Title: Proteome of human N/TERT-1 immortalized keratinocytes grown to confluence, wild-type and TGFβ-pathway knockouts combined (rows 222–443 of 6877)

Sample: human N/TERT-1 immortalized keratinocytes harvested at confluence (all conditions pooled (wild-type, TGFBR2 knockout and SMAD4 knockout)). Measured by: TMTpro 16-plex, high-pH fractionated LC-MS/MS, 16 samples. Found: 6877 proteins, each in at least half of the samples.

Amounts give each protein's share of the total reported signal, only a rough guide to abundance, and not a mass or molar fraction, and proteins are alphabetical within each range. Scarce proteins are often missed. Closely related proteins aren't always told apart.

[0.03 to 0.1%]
ACAD9 (Complex I assembly factor ACAD9, mitochondrial); ACAT1 (Acetyl-CoA acetyltransferase, mitochondrial); ACIN1 (Apoptotic chromatin condensation inducer in the nucleus); ACTC1 (Actin, alpha cardiac muscle 1); AFG3L2 (Mitochondrial inner membrane m-AAA protease component AFG3L2); AGPS (Alkyldihydroxyacetonephosphate synthase, peroxisomal); AGRN (Agrin); AIFM1 (Apoptosis-inducing factor 1, mitochondrial); AK2 (Adenylate kinase 2, mitochondrial); ALDH7A1 (Alpha-aminoadipic semialdehyde dehydrogenase); AP2A1 (AP-2 complex subunit alpha-1); APMAP (Adipocyte plasma membrane-associated protein); ARPC2 (Actin-related protein 2/3 complex subunit 2); ASPH (Aspartyl/asparaginyl beta-hydroxylase); ATAD3A (ATPase family AAA domain-containing protein 3A); ATL3 (Atlastin-3); ATP1B3 (Sodium/potassium-transporting ATPase subunit beta-3); ATP2B4 (Plasma membrane calcium-transporting ATPase 4); ATP5F1C (ATP synthase F(1) complex subunit gamma, mitochondrial); ATP5PB (ATP synthase peripheral stalk subunit b, mitochondrial); ATP5PD (ATP synthase peripheral stalk subunit d, mitochondrial); ATP5PO (ATP synthase peripheral stalk subunit OSCP, mitochondrial).
BASP1 (Brain acid soluble protein 1); C1QBP (Complement component 1 Q subcomponent-binding protein, mitochondrial); CALM3 (Calmodulin-3); CALU (Calumenin); CAT (Catalase); CCAR2 (Cell cycle and apoptosis regulator protein 2); CCT2 (T-complex protein 1 subunit beta); CCT3 (T-complex protein 1 subunit gamma); CCT4 (T-complex protein 1 subunit delta); CCT6A (T-complex protein 1 subunit zeta); CCT7 (T-complex protein 1 subunit eta); CD44 (CD44 antigen); CDH1 (Cadherin-1); CFL1 (Cofilin-1); CKMT1A (Creatine kinase U-type, mitochondrial); COL7A1 (Collagen alpha-1(VII) chain); COLGALT1 (Procollagen galactosyltransferase 1); COPA (Coatomer subunit alpha); CORO1C (Coronin-1C); COX4I1 (Cytochrome c oxidase subunit 4 isoform 1, mitochondrial); CRYBG1 (Beta/gamma crystallin domain-containing protein 1); CTNNB1 (Catenin beta-1).
CTSB (Cathepsin B); CTTN (Src substrate cortactin); CYB5R1 (NADH-cytochrome b5 reductase 1); DDB1 (DNA damage-binding protein 1); DDOST (Dolichyl-diphosphooligosaccharide--protein glycosyltransferase 48 kDa subunit); DDX1 (ATP-dependent RNA helicase DDX1); DDX18 (ATP-dependent RNA helicase DDX18); DDX3X (ATP-dependent RNA helicase DDX3X); DDX46 (Probable ATP-dependent RNA helicase DDX46); DECR1 (2,4-dienoyl-CoA reductase [(3E)-enoyl-CoA-producing], mitochondrial); DHX15 (ATP-dependent RNA helicase DHX15); DKC1 (H/ACA ribonucleoprotein complex subunit DKC1); DLAT (Dihydrolipoyllysine-residue acetyltransferase component of pyruvate dehydrogenase complex, mitochondrial); DLD (Dihydrolipoyl dehydrogenase, mitochondrial); DLST (Dihydrolipoyllysine-residue succinyltransferase component of 2-oxoglutarate dehydrogenase complex, mitochondrial); DST (Dystonin); DYNC1H1 (Cytoplasmic dynein 1 heavy chain 1); ECHS1 (Enoyl-CoA hydratase, mitochondrial); EEF1G (Elongation factor 1-gamma); EEF2 (Elongation factor 2); EIF3CL (Eukaryotic translation initiation factor 3 subunit C-like protein); EIF4A1 (Eukaryotic initiation factor 4A-I).
ELAVL1 (ELAV-like protein 1); ENO1 (Alpha-enolase); ERAP1 (Endoplasmic reticulum aminopeptidase 1); ERAP2 (Endoplasmic reticulum aminopeptidase 2); ERO1A (ERO1-like protein alpha); ERP29 (Endoplasmic reticulum resident protein 29); ERP44 (Endoplasmic reticulum resident protein 44); ETFB (Electron transfer flavoprotein subunit beta); EVPL (Envoplakin); FAM83H (Protein FAM83H); FASN (Fatty acid synthase); FAT2 (Protocadherin Fat 2); FBL (rRNA 2'-O-methyltransferase fibrillarin); FH (Fumarate hydratase, mitochondrial); GFM1 (Elongation factor G, mitochondrial); GM2A (Ganglioside GM2 activator); GSTK1 (Glutathione S-transferase kappa 1); GTF2I (General transcription factor II-I); H2BC18 (Histone H2B type 2-F); HADH (Hydroxyacyl-coenzyme A dehydrogenase, mitochondrial); HEATR1 (HEAT repeat-containing protein 1); HEXB (Beta-hexosaminidase subunit beta).
HLA-A (HLA class I histocompatibility antigen, A alpha chain); HM13 (Signal peptide peptidase); HMOX2 (Heme oxygenase 2); HNRNPR (Heterogeneous nuclear ribonucleoprotein R); HNRNPUL2 (Heterogeneous nuclear ribonucleoprotein U-like protein 2); HP1BP3 (Heterochromatin protein 1-binding protein 3); HSD17B10 (3-hydroxyacyl-CoA dehydrogenase type-2); HSD17B12 (Very-long-chain 3-oxoacyl-CoA reductase); IDH2 (Isocitrate dehydrogenase [NADP], mitochondrial); IDH3A (Isocitrate dehydrogenase [NAD] subunit alpha, mitochondrial); IKBIP (Inhibitor of nuclear factor kappa-B kinase-interacting protein); ITGA3 (Integrin alpha-3); KHSRP (Far upstream element-binding protein 2); KPNB1 (Importin subunit beta-1); KRT4 (Keratin, type II cytoskeletal 4); LGALS3BP (Galectin-3-binding protein); LMAN1 (Protein ERGIC-53); LSS (Lanosterol synthase); MACF1 (Microtubule-actin cross-linking factor 1, isoforms 1/2/3/4/5); MAOA (Amine oxidase [flavin-containing] A); MIA3 (Transport and Golgi organization protein 1 homolog); MKI67 (Proliferation marker protein Ki-67).
MTREX (Exosome RNA helicase MTR4); MX2 (Interferon-induced GTP-binding protein Mx2); MYO1D (Unconventional myosin-Id); NAT10 (RNA cytidine acetyltransferase); NDUFS1 (NADH-ubiquinone oxidoreductase 75 kDa subunit, mitochondrial); NNT (NAD(P) transhydrogenase, mitochondrial); NOMO2 (BOS complex subunit NOMO2); NOP58 (Nucleolar protein 58); NSDHL (Sterol-4-alpha-carboxylate 3-dehydrogenase, decarboxylating); NSF (Vesicle-fusing ATPase); NUP205 (Nuclear pore complex protein Nup205); NUP93 (Nuclear pore complex protein Nup93); NUP98 (Nuclear pore complex protein Nup98-Nup96); OGDH (2-oxoglutarate dehydrogenase complex component E1); OPA1 (Dynamin-like GTPase OPA1, mitochondrial); OXCT1 (Succinyl-CoA:3-ketoacid coenzyme A transferase 1, mitochondrial); P4HA1 (Prolyl 4-hydroxylase subunit alpha-1); P4HA2 (Prolyl 4-hydroxylase subunit alpha-2); PC (Pyruvate carboxylase, mitochondrial); PCBP1 (Poly(rC)-binding protein 1); PDHA1 (Pyruvate dehydrogenase E1 component subunit alpha, somatic form, mitochondrial); PDHB (Pyruvate dehydrogenase E1 component subunit beta, mitochondrial).
PDLIM1 (PDZ and LIM domain protein 1); PITRM1 (Presequence protease, mitochondrial); PKP1 (Plakophilin-1); PKP2 (Plakophilin-2); PKP3 (Plakophilin-3); PLS3 (Plastin-3); PLXNB2 (Plexin-B2); PNPT1 (Polyribonucleotide nucleotidyltransferase 1, mitochondrial); POLR2A (DNA-directed RNA polymerase II subunit RPB1); POR (NADPH--cytochrome P450 reductase); PPA2 (Inorganic pyrophosphatase 2, mitochondrial); PPIA (Peptidyl-prolyl cis-trans isomerase A); PRDX3 (Thioredoxin-dependent peroxide reductase, mitochondrial); PRDX4 (Peroxiredoxin-4); PRKCSH (Glucosidase 2 subunit beta); PSMD2 (26S proteasome non-ATPase regulatory subunit 2); PTBP1 (Polypyrimidine tract-binding protein 1); PTGFRN (Prostaglandin F2 receptor negative regulator); PTK7 (Inactive tyrosine-protein kinase 7); PTPN1 (Tyrosine-protein phosphatase non-receptor type 1); PTPRF (Receptor-type tyrosine-protein phosphatase F); RAB11B (Ras-related protein Rab-11B).
RAB14 (Ras-related protein Rab-14); RAB8A (Ras-related protein Rab-8A); RAD50 (DNA repair protein RAD50); RAP1B (Ras-related protein Rap-1b); RBM14 (RNA-binding protein 14); RPL13 (Large ribosomal subunit protein eL13); RPL17 (Large ribosomal subunit protein uL22); RPL24 (Large ribosomal subunit protein eL24); RPL5 (Large ribosomal subunit protein uL18); RPL6 (Large ribosomal subunit protein eL6); RPL7A (Large ribosomal subunit protein eL8); RPLP2 (Large ribosomal subunit protein P2); RPS11 (Small ribosomal subunit protein uS17); RPS16 (Small ribosomal subunit protein uS9); RPS18 (Small ribosomal subunit protein uS13); RPS19 (Small ribosomal subunit protein eS19); RPS25 (Small ribosomal subunit protein eS25); RPS9 (Small ribosomal subunit protein uS4); RRP12 (RRP12-like protein); S100A10 (Protein S100-A10); S100A16 (Protein S100-A16); S100A2 (Protein S100-A2).
SAFB (Scaffold attachment factor B1); SDHA (Succinate dehydrogenase [ubiquinone] flavoprotein subunit, mitochondrial); SEC61A1 (Protein transport protein Sec61 subunit alpha isoform 1); SF3A1 (Splicing factor 3A subunit 1); SLC1A5 (Neutral amino acid transporter B(0)); SLC25A1 (Tricarboxylate transport protein, mitochondrial); SLC25A13 (Electrogenic aspartate/glutamate antiporter SLC25A13, mitochondrial); SLC25A6 (ADP/ATP translocase 3); SLC7A5 (Large neutral amino acids transporter small subunit 1); SMARCA5 (SWI/SNF-related matrix-associated actin-dependent regulator of chromatin subfamily A member 5); SMC3 (Structural maintenance of chromosomes protein 3); SNRNP70 (U1 small nuclear ribonucleoprotein 70 kDa); SNRPB (Small nuclear ribonucleoprotein-associated proteins B and B'); SRPRA (Signal recognition particle receptor subunit alpha); SRRM2 (Serine/arginine repetitive matrix protein 2); SRRT (Serrate RNA effector molecule homolog); SRSF1 (Serine/arginine-rich splicing factor 1); SRSF4 (Serine/arginine-rich splicing factor 4); SRSF7 (Serine/arginine-rich splicing factor 7); SSRP1 (FACT complex subunit SSRP1); STT3B (Dolichyl-diphosphooligosaccharide--protein glycosyltransferase subunit STT3B); SUCLA2 (Succinate--CoA ligase [ADP-forming] subunit beta, mitochondrial).
SUCLG2 (Succinate--CoA ligase [GDP-forming] subunit beta, mitochondrial); SUPT16H (FACT complex subunit SPT16); TCOF1 (Treacle protein); TCP1 (T-complex protein 1 subunit alpha); TECR (Very-long-chain enoyl-CoA reductase); THRAP3 (Thyroid hormone receptor-associated protein 3); TJP1 (Tight junction protein 1); TLN1 (Talin-1); TMED9 (Transmembrane emp24 domain-containing protein 9); TMEM43 (Transmembrane protein 43); TMX3 (Protein disulfide-isomerase TMX3); TNC (Tenascin); TOMM70 (Mitochondrial import receptor subunit TOM70); TRAP1 (Heat shock protein 75 kDa, mitochondrial); TUBB4B (Tubulin beta-4B chain); TXNDC5 (Thioredoxin domain-containing protein 5); UFL1 (E3 UFM1-protein ligase 1); UQCRC2 (Cytochrome b-c1 complex subunit 2, mitochondrial); USO1 (General vesicular transport factor p115); UTP20 (Small subunit processome component 20 homolog); UTRN (Utrophin); VAPB (Vesicle-associated membrane protein-associated protein B/C).
XPO1 (Exportin-1); XRCC5 (X-ray repair cross-complementing protein 5).